## Mus musculus Jph4, Junctophilin-4

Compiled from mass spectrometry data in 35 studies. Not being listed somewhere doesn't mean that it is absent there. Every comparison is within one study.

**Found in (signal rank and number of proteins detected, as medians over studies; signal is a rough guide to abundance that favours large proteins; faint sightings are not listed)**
- forebrain excitatory neurons  rank 2300 of 4700 (1 study)
- cerebral cortex  rank 3400 of 7500 (2 studies, 2600 to 4200)
- striatum  rank 3500 of 7200 (2 studies, 3400 to 3700)
- hippocampus  rank 3400 of 6700 (9 studies, middle half 3400 to 3900)
- prefrontal cortex  rank 3600 of 6200 (3 studies, 3300 to 4300)
- hippocampal neurons  rank 4100 of 8000 (1 study)
- brain  rank 3900 of 6900 (11 studies, middle half 3700 to 4800)
- cortical neurons  rank 4200 of 7300 (2 studies, 4000 to 4400)
- dorsal root ganglion  rank 5700 of 8800 (2 studies, 4600 to 6800)
- primary neurons  rank 5900 of 9200 (1 study)

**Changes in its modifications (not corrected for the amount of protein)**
- S222+S226 phosphorylation (Q80WT0): hippocampus of 4-week-old mice; TrkC D240A;D242A knock-in vs wild type: 1.6-fold higher (n=4)
- T569 phosphorylation (Q80WT0): cultured hippocampal neurons from mouse embryos (DIV21); high KCl (56 mM, 5 min) vs low KCl (5.6 mM, 5 min): 1.9-fold lower (n=4)